# Glycine max PURA (Adenylosuccinate synthetase, chloroplastic)

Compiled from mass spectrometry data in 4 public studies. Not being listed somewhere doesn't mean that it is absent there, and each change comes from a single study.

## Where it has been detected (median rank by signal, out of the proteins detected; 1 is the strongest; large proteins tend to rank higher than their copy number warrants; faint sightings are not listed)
• root  no. 650 of 5500 (1 study)
• leaf  no. 1300 of 7200 (1 study)
• seed  no. 1500 of 3500 (1 study)
• alternative protein food  no. 2500 of 4300 (1 study)